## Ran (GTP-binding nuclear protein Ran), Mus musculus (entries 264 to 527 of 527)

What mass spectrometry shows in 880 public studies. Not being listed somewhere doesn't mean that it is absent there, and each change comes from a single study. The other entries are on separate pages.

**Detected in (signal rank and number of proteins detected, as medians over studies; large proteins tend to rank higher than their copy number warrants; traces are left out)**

E0771 cells | no. 550 of 6000 (1 study)
lung tumor | no. 530 of 5500 (1 study)
tear fluid | no. 260 of 1300 (2 studies, 170 to 340)
brown adipose tissue | no. 490 of 4700 (8 studies, middle half 410 to 560)
cecal submucosal edema | no. 330 of 2100 (1 study)
kidney | no. 520 of 5100 (26 studies, middle half 370 to 660)
gastrocnemius muscle | no. 380 of 2700 (7 studies, 250 to 500)
suprachiasmatic nucleus | no. 290 of 1500 (1 study)
bone marrow myeloid cells | no. 130 of 300 (1 study)
medial forebrain bundle | no. 290 of 1500 (1 study)
skeletal muscle | no. 420 of 3200 (17 studies, middle half 340 to 500)
dentate gyrus granule cell layer | no. 460 of 3700 (1 study)
heart | no. 470 of 3800 (30 studies, middle half 390 to 670)
tendon | no. 370 of 2300 (3 studies, 120 to 1200)
ML-1 cells | no. 650 of 7000 (1 study)
left ventricle | no. 540 of 4700 (6 studies, 360 to 720)
embryonic heart ventricle | no. 180 of 500 (1 study)
cerebral microvessels | no. 380 of 2300 (1 study)
liver | no. 550 of 4800 (85 studies, middle half 450 to 740)
small mesenteric artery | no. 260 of 1100 (1 study)
right ventricle | no. 580 of 4800 (4 studies, 400 to 690)
gastric epithelial cells | no. 560 of 4400 (1 study)
LLC cells | no. 620 of 5500 (1 study)
caudate putamen | no. 320 of 1500 (1 study)
sublingual gland | no. 530 of 3900 (1 study)
quadriceps muscle | no. 470 of 3100 (3 studies, 470 to 520)
hippocampal CA pyramidal cell layer | no. 520 of 3800 (1 study)
hepatocellular carcinoma tumor | no. 290 of 1100 (1 study)
kidney cortex | no. 370 of 1800 (1 study)
colon epithelium (Mus musculus with Citrobacter rodentium) | no. 710 of 6300 (1 study)
hippocampal slice culture | no. 380 of 1800 (1 study)
mixed forebrain culture | no. 520 of 3300 (1 study)
subcutaneous adipose tissue | no. 720 of 6200 (2 studies, 430 to 1000)
cardiomyocytes | no. 390 of 1800 (3 studies, 390 to 1100)
prefrontal cortex | no. 650 of 5100 (3 studies, 520 to 1200)
alveolar type 2 cells | no. 570 of 3700 (1 study)
visceral adipose tissue | no. 740 of 6300 (2 studies, 400 to 1100)
cornea (Mus musculus with Homo sapiens) | no. 270 of 830 (1 study)
amniotic fluid | no. 220 of 530 (1 study)
ascites | no. 360 of 1500 (2 studies, 290 to 430)
MC3T3 cells | no. 210 of 480 (1 study)
liver-recruited macrophages | no. 660 of 4600 (1 study)
pulmonary artery smooth muscle cells | no. 460 of 2200 (1 study)
submandibular gland | no. 610 of 3900 (1 study)
cortical cultures | no. 510 of 2700 (2 studies, 490 to 530)
Renca cells | no. 300 of 920 (1 study)
dorsal root ganglion macrophages | no. 430 of 1900 (1 study)
trachea | no. 360 of 1300 (1 study)
cortical neurons (Mus musculus with West Nile virus) | no. 710 of 4800 (1 study)
diaphragm | no. 800 of 6100 (1 study)
thalamus | no. 740 of 5200 (2 studies, 320 to 1200)
heart left ventricle | no. 560 of 2900 (7 studies, 290 to 880)
MH22a cells | no. 850 of 6300 (1 study)
bronchoalveolar lavage fluid | no. 470 of 1900 (2 studies, 420 to 520)
primary hepatocytes | no. 770 of 4900 (2 studies, 290 to 1200)
cerebrospinal fluid | no. 470 of 1900 (4 studies, 370 to 680)
heart infarct border zone | no. 600 of 2900 (1 study)
middle cerebral artery | no. 370 of 1100 (1 study)
dendritic cells | no. 260 of 560 (1 study)
Purkinje cells | no. 580 of 2600 (1 study)
Th17 cells | no. 770 of 4600 (2 studies, 90 to 1500)
intestinal dendritic cells | no. 280 of 580 (1 study)
cultured hippocampal neurons | no. 770 of 4400 (1 study)
hepatocytes | no. 840 of 5300 (4 studies, 390 to 2100)
colon epithelial cells | no. 800 of 4700 (5 studies, 89 to 1300)
blood serum | no. 360 of 950 (2 studies, 340 to 380)
blood plasma | no. 340 of 840 (7 studies, 210 to 500)
KPK cells | no. 740 of 3700 (1 study)
triceps brachii muscle | no. 580 of 2000 (1 study)
KP-1 cells | no. 840 of 3600 (1 study)
sperm | no. 930 of 4200 (3 studies, 800 to 990)
podocytes | no. 1200 of 7400 (1 study)
glomeruli | no. 1500 of 9700 (1 study)
muscle | no. 910 of 3500 (2 studies, 820 to 1000)
cecal contents (microbial community with Mus musculus) | no. 820 of 1800 (1 study)
skeletal muscle fibers | no. 810 of 1700 (2 studies, 470 to 1200)
activated CD4+ T cells | no. 2000 of 4400 (1 study)
N9 microglia | no. 4100 of 6300 (1 study)

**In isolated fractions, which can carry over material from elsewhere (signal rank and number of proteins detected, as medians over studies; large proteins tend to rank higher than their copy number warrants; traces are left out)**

mesothelial cells, cytosol | no. 8 of 4200 (1 study)
small intestinal epithelial cells, cytosol | no. 15 of 4900 (1 study)
stem cells, chromatin | no. 17 of 4300 (1 study)
mesothelial cells, membranes | no. 21 of 6000 (1 study)
C2C12 cells, cytoplasm | no. 35 of 6900 (1 study)
Neuro-2a cells, soluble fraction | no. 16 of 1300 (1 study)
C2C12 cells, nucleus | no. 41 of 5800 (1 study)
bone marrow, cytoplasm | no. 58 of 7300 (1 study)
embryonic stem cells, cytosol | no. 47 of 3300 (1 study)
brain endothelial cells, extracellular vesicles | no. 66 of 4900 (1 study)
embryonic stem cells, nuclear extract | no. 56 of 3200 (2 studies, 54 to 57)
MIN6 cells, extracellular vesicles | no. 39 of 1100 (1 study)
small intestinal epithelial cells, membranes | no. 110 of 6400 (1 study)
4T1 cells, small extracellular vesicles | no. 76 of 3300 (2 studies, 65 to 87)
bone marrow, membranes | no. 140 of 8500 (1 study)
Melan-A cells, extracellular vesicles | no. 46 of 830 (1 study)
embryonic stem cells, chromatin | no. 96 of 3500 (5 studies, 34 to 660)
blood serum, depleted of abundant proteins | no. 68 of 1700 (2 studies, 23 to 110)
hepatic stellate cells, cytosol | no. 95 of 3100 (1 study)
cerebral cortex, cytosol | no. 150 of 8200 (1 study)
embryonic stem cells, nucleus | no. 110 of 4200 (3 studies, 110 to 480)
embryonic fibroblasts, cytoplasm | no. 78 of 2000 (1 study)
pluripotent stem cells, chromatin | no. 130 of 5600 (1 study)
hippocampus, cytosol | no. 160 of 7800 (1 study)
brain microvessels, microvascular fragments | no. 180 of 9100 (1 study)
retina outer nuclear layer, outer nuclear layer | no. 110 of 3200 (1 study)
early differentiated embryonic stem cells, chromatin | no. 130 of 4200 (1 study)
B16-F10 cells, extracellular vesicles | no. 75 of 1300 (1 study)
epiblast stem cells, chromatin | no. 140 of 4000 (1 study)
MH-S cells, extracellular vesicles | no. 140 of 4300 (1 study)
T cells, extracellular vesicles | no. 56 of 620 (1 study)
embryonic fibroblasts, chromatin gradient fraction 3 | no. 71 of 990 (1 study)
GT1-7 cells, mitochondria | no. 130 of 3400 (1 study)
lung, nuclear extract | no. 200 of 7400 (1 study)
cultured cancer cell lines, extracellular vesicles | no. 92 of 1400 (1 study)
embryonic stem cells, acid-extracted histones | no. 88 of 1200 (1 study)
cancer-associated fibroblasts, culture medium | no. 150 of 3400 (1 study)
brain, nucleus | no. 150 of 3100 (1 study)
cortical cultures, culture medium (Mus musculus with Human alphaherpesvirus 1) | no. 140 of 2600 (1 study)
embryonic fibroblasts, chromatin gradient fraction 4 | no. 120 of 1900 (1 study)
pancreatic cancer cells, culture medium | no. 150 of 2800 (1 study)
GT1-7 cells, light organelle pellet | no. 180 of 3500 (1 study)
T-cell blasts, exosomes | no. 170 of 3100 (1 study)
bone marrow neutrophils, neutrophil extracellular traps | no. 210 of 4600 (1 study)
kidney, nuclear extract | no. 260 of 7200 (1 study)
bone marrow neutrophils, neutrophil extracellular traps (Mus musculus with SFTS virus) | no. 200 of 4200 (1 study)
hippocampus, soluble fraction | no. 120 of 1500 (1 study)
frontal cortex, synaptosomes | no. 180 of 3000 (1 study)
bone marrow c-Kit+ cells, culture medium | no. 110 of 1000 (1 study)
cortical cultures, culture medium | no. 160 of 2500 (1 study)
leptotene/zygotene spermatocytes, chromatin | no. 140 of 1700 (1 study)
embryonic fibroblasts, culture medium | no. 160 of 2300 (2 studies, 120 to 200)
RAW264.7 cells, culture medium | no. 90 of 680 (1 study)
67NR cells, extracellular vesicles | no. 78 of 510 (1 study)
cytotoxic T cells, culture medium | no. 110 of 1000 (1 study)
iKras PDAC cells, OOPS organic phase | no. 180 of 2600 (1 study)
pancreatic ductal adenocarcinoma cells, integrin adhesion complexes | no. 73 of 420 (1 study)
retina photoreceptor segments, photoreceptor segments | no. 200 of 3000 (1 study)
brain, pericentric heterochromatin | no. 190 of 2800 (1 study)
dermal fibroblasts, extracellular matrix | no. 57 of 250 (1 study)
gonadal white adipocytes, culture medium | no. 300 of 6900 (1 study)
pachytene/diplotene/diakinesis spermatocytes, chromatin | no. 160 of 2000 (1 study)
blood plasma, extracellular vesicles | no. 150 of 1700 (2 studies, 19 to 280)
T-cell blasts, T-cell immunological synaptosomes | no. 220 of 3300 (1 study)
embryonic stem cells, mitotic chromosomes | no. 210 of 3100 (1 study)
C2C12 cells, extracellular vesicles | no. 91 of 540 (1 study)
hepatic stellate cells, membranes | no. 240 of 3900 (1 study)
embryonic fibroblasts, membranes | no. 240 of 3700 (1 study)
hepatocytes, culture medium | no. 150 of 1400 (1 study)
4T1 cells, extracellular vesicles | no. 140 of 1100 (1 study)
bone marrow-derived macrophages, extracellular vesicles | no. 130 of 830 (1 study)
cytotoxic T cells, extracellular vesicles | no. 150 of 1100 (2 studies, 110 to 180)
blood serum, VLDL | no. 140 of 960 (1 study)
primary myoblasts, cytoplasm | no. 290 of 3800 (1 study)
liver, nucleus | no. 250 of 2800 (1 study)
RAW264.7 cells, exosomes | no. 140 of 790 (1 study)
lung, extracellular vesicles | no. 300 of 3600 (1 study)
Melan-a cells, culture medium | no. 150 of 850 (1 study)
fibroblasts, culture medium | no. 220 of 1900 (2 studies, 180 to 260)
K7M2 cells, extracellular vesicles | no. 130 of 700 (1 study)
liver, nuclear extract | no. 410 of 6500 (1 study)
liver, pericentric heterochromatin | no. 240 of 2100 (1 study)
E0771 LM2 cells, plasma membrane | no. 300 of 3300 (1 study)
bone marrow-derived macrophages, culture medium | no. 180 of 1200 (1 study)
RAW264.7 osteoclast-like cells, extracellular vesicles | no. 140 of 610 (1 study)
brain, extracellular vesicles | no. 270 of 2300 (2 studies, 29 to 510)
retina, membranes | no. 360 of 4200 (1 study)
TKE2 cells, extracellular vesicles | no. 210 of 1200 (1 study)
liver, cytoplasm | no. 500 of 6600 (1 study)
small intestine, extracellular vesicles | no. 190 of 900 (1 study)
Tm1 cells, culture medium | no. 200 of 940 (1 study)
MC38 cells, culture medium | no. 280 of 1800 (1 study)
B16-F10 cells, protein aggregates | no. 250 of 1400 (1 study)
SCLC cells, extracellular vesicles | no. 330 of 2300 (1 study)
skeletal muscle, soluble fraction | no. 380 of 3100 (1 study)
brain endothelial cells, culture medium | no. 320 of 2000 (1 study)
intestinal organoids, mitochondria | no. 370 of 2700 (1 study)
dental epithelium, cytoplasm | no. 200 of 790 (1 study)
dermal microvascular endothelial cells, extracellular vesicles | no. 420 of 3300 (1 study)
C2C12 myotubes, culture medium | no. 260 of 1200 (1 study)
testis, 80S ribosomes | no. 290 of 1400 (1 study)
inferior colliculus, synaptosome-enriched P2 fraction | no. 540 of 4700 (1 study)
3T3-J2 fibroblasts, culture medium | no. 270 of 1100 (1 study)
cortical neuron soma, soma | no. 630 of 5800 (1 study)
RAW264.7 cells, phagosomes | no. 430 of 2800 (1 study)
iKras PDAC cells, RNA-bound proteins (OOPS interface) | no. 390 of 2200 (1 study)
hippocampus, synaptosomes | no. 590 of 4900 (4 studies, 310 to 1200)
liver, membranes | no. 500 of 3500 (1 study)
forebrain excitatory neurons, nucleus | no. 400 of 2100 (1 study)
synaptosomes | no. 430 of 2300 (2 studies, 410 to 450)
striatum, synaptosomes | no. 820 of 7800 (1 study)
heart, membranes | no. 650 of 4900 (1 study)
cortical neurons, membranes | no. 430 of 1900 (1 study)
liver, post-nuclear supernatant | no. 600 of 3800 (1 study)
tail tendon, soluble fraction | no. 500 of 2600 (1 study)
heart, decellularized extracellular matrix | no. 500 of 2600 (1 study)
reprogrammed hepatocytes, culture medium | no. 410 of 1700 (1 study)
pancreas, soluble fraction | no. 640 of 4000 (1 study)
brain, synaptoneurosomes | no. 690 of 4300 (1 study)
embryonic fibroblasts, chromatin gradient fraction 2 | no. 470 of 1900 (1 study)
lung, soluble fraction | no. 480 of 1900 (1 study)
lung, insoluble fraction | no. 480 of 2000 (1 study)
cerebral cortex, synaptosomes | no. 880 of 6400 (2 studies, 480 to 1300)
brain, mitochondria | no. 540 of 2400 (3 studies, 490 to 770)
dental epithelium, nucleus | no. 520 of 2000 (1 study)
cerebral cortex, synaptoneurosomes | no. 1100 of 8600 (1 study)
MC3T3-E1 cells, matrix vesicles | no. 480 of 1600 (1 study)
skeletal muscle, insoluble fraction | no. 520 of 1800 (1 study)
gastrocnemius muscle, soluble fraction | no. 840 of 4300 (1 study)
heart left ventricle, soluble fraction | no. 830 of 3800 (1 study)
spleen, integral membranes | no. 640 of 2200 (1 study)
brown adipose tissue, mitochondria | no. 920 of 4300 (1 study)
brain and spinal cord, myelin | no. 940 of 4400 (1 study)
striatum synaptosomes, synaptosomes | no. 720 of 2500 (1 study)
heart, mitochondria | no. 810 of 3000 (1 study)
cortical neuron neurites, neurites | no. 1000 of 4500 (1 study)
J774 macrophages, light membranes | no. 850 of 3100 (1 study)
brown adipocytes, mitochondria | no. 930 of 3200 (1 study)

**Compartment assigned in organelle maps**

cytosol | RAW264.7 cells
cytoplasm | liver

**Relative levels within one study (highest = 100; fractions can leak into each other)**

thymus 100, lung 63, spleen 61, kidney 8
bone marrow 100, brain 87, large intestine 86, heart 83, down to small intestine 18
fractions of 4T1 cells: small extracellular vesicles 100, large extracellular vesicles 80, 2800 g pellet 44, blebbisomes 29, down to motile vesicles 8

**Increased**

5 days after Trypanosoma brucei brucei infection vs before infection, in haptoglobin-knockout mice — blood plasma of haptoglobin-knockout mice — 3.5x (n=4)
8 weeks high-fat diet vs 8 weeks regular chow — epididymal visceral white adipose tissue of mice — 1.8x (n=5)
4 weeks high-fat diet then 4 weeks chow vs 8 weeks regular chow — epididymal visceral white adipose tissue of mice — 1.6x (n=5)
unilateral ureteral obstruction vs sham operation — kidney of adult mice — 1.6x (n=5)
MYC-driven hepatocellular carcinoma (MYC on) vs normal liver (MYC off) — liver of LAP-tTA/tetO-MYC mice — 7.1x (n=9)
postnatal day 5 vs day 2 — oocytes isolated from mouse ovaries — 1.6x (n=6)
24 h 2D culture of primary hepatocytes vs whole liver — primary hepatocytes isolated from liver of adult male C57BL/6NTac mice and 2D-cultured vs liver of adult male C57BL/6NTac mice — 1.7x (n=8)
corneal abrasion (18 h) vs basal, in Pax6+/+ mice — tears of adult female mice — 1.5x (n=5)
corneal abrasion (18 h) vs basal, in Pax6+/- mutant mice — tears of adult male mice — 1.6x (n=5)

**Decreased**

day 17 vs day 11 — amniotic fluid of mouse fetuses — 4.9x (n=3)
LPS + IL-4 stimulation vs naive — primary B cells from mouse lymph nodes, activated in culture — 2x (n=3)
adenine-induced chronic kidney disease vs control diet, both vehicle-treated — blood serum of adult male C57BL/6JCrl mice — 2.1x (n=5)
CD3/CD28 activation for 48 h vs non-stimulated, empty vector — primary CD4+ T cells from mice transduced with an empty vector — 1.5x (n=4)
CYLD-deficient vs wild-type, day 3 of reprogramming — mouse embryonic fibroblasts and early iPSC colonies during reprogramming with Yamanaka factors — 1.8x (n=3)
CYLD-deficient vs wild-type, day 4 of reprogramming — mouse embryonic fibroblasts and early iPSC colonies during reprogramming with Yamanaka factors — 1.7x (n=3)
RAPIDASH eluate vs sucrose cushion pellet — ribosome-associated proteins enriched by RAPIDASH from mouse E14 embryonic stem cells vs ribosome-containing sucrose cushion pellet from mouse E14 embryonic stem cells — 1.7x (n=3)
Ssbp1 knockout vs control — ultrapure mitochondria isolated from hearts of 17-week-old mice — 1.6x (n=5)
day 21 vs day 7 of osteogenic differentiation — matrix vesicles isolated from extracellular matrix of MC3T3-E1 mouse osteoblast cultures — 1.4x (n=3)
4F mini-oocytes (day 21) vs in vivo fully grown oocytes — oocyte-like cells (mini-oocytes) induced in culture from mouse embryonic stem cells vs fully grown oocytes collected from ovaries of mice — 1.7x (n=3)
ERK inhibitor (24 h) vs DMSO — primary myoblasts isolated from mouse gastrocnemius muscle and expanded in culture — 1.8x (n=3)

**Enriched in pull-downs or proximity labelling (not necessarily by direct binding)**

EdU pulse vs DMSO control, harvested immediately — streptavidin pull-downs of EdU-labelled DNA-bound proteins from murine polyomavirus-infected C57 mouse embryonic fibroblasts — 2.2x (n=5)
TurboID pull-down vs general negative control — TurboID streptavidin pull-downs from mouse embryonic fibroblast cells — 2.3x (n=5)
wild-type Morc3-3xFLAG rescue pull-down vs untagged control pull-down — anti-FLAG pull-downs from crosslinked chromatin of mouse embryonic stem cells — 3x (n=3)
wild-type HDAC1-Flag pull-down vs no-rescue control pull-down — anti-FLAG pull-downs from Hdac1/2 double-knockout mouse embryonic stem cells — 2x (n=4)
PSD95 intrabody-TurboID vs control TurboID, wild-type mice, 1 month — biotinylated proteins captured from hippocampal CA1 pyramidal neurons of mice — 4.6x (n=4)
PSD95 intrabody-TurboID vs control TurboID, AppNL-G-F mice, 1 month — biotinylated proteins captured from hippocampal CA1 pyramidal neurons of mice — 3.5x (n=4)
gamma2-COP-ultraID pull-down vs Ago2-ultraID pull-down, mock-treated — streptavidin pull-downs from mouse P19 cells expressing gamma2-COP-ultraID vs streptavidin pull-downs from mouse P19 cells expressing ultraID-Ago2 — 2.9x (n=3)
titin-BioID knock-in vs wild type — streptavidin pull-downs from quadriceps muscle of adult mice — 3.1x (n=3)
5' triphosphate ssRNA vs 5' hydroxyl ssRNA — nucleic acid affinity pull-downs from lysates of mouse RAW 264.7 macrophages — quantified only in ssRNA-PPP (n=4)
5' cap ssRNA vs 5' hydroxyl ssRNA — nucleic acid affinity pull-downs from lysates of mouse RAW 264.7 macrophages — quantified only in ssRNA-CAP (n=4)

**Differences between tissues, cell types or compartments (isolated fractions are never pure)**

big EVs vs small EVs — Mus musculus 4T1 cells — 3.6x lower (n=3)
MoVes vs small EVs — extracellular vesicles from mouse 4T1 breast cancer cells — 11x lower (n=3)
MoVes vs large EVs — extracellular vesicles from mouse 4T1 breast cancer cells — 11x lower (n=3)
brain capillary fraction vs whole brain lysate — Mus musculus — 1.6x lower (n=4)
kidney vs brain — Mus musculus — 1.5x lower (n=2)
kidney vs liver, ZT4 — Mus musculus nuclear extract — 1.6x higher (n=3)
kidney vs liver, ZT10 — Mus musculus nuclear extract — 1.8x higher (n=3)
Lgr5-high cells vs Lgr5-low cells — Mus musculus — 1.6x higher (n=12)
lung vs kidney — Mus musculus — 7.1x higher (n=3)
outer nuclear layer vs photoreceptor segments, in control mice — Mus musculus — 1.8x higher (n=6)

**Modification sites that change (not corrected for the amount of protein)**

S135 phosphorylation (P62827): 32 °C vs 37 °C, both in 350 mOsm/l medium — quiescent primary lung fibroblasts from mice, grown to confluence in culture — 4.7x lower (n=2)
Y147 phosphotyrosine (P62827): Fgfr2 lacking exon 18 vs full-length Fgfr2 — mouse NMuMG mammary epithelial cells stably expressing the indicated construct — 2.3x lower (n=3)
Y155 phosphorylation (P62827): Fgfr2 lacking exon 18 fused to Bicc1 vs full-length Fgfr2 fused to Bicc1 — mouse NMuMG mammary epithelial cells stably expressing the indicated construct — 2.8x higher (n=3)